# dihydroneopterin aldolase (ZMO1059), Zymomonas mobilis

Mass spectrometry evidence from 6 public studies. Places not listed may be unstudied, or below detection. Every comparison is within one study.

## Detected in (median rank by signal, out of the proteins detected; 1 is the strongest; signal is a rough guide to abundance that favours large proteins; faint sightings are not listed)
cultured cells | no. 870 of 1500 (6 studies, 740 to 1000)

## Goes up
cell pellets of Zymomonas mobilis ZM4 expressing Caulobacter crescentus glycosyl hydrolase GH3 | cellobiose-adapted growth vs glucose growth | 1.5× (n=3)
Zymomonas mobilis ZM4 cultures grown anaerobically | 50% hydrolysate vs minimal medium | 1.9× (n=3)
Zymomonas mobilis ZM4 cultures grown anaerobically | 100% hydrolysate vs minimal medium | 1.8× (n=3)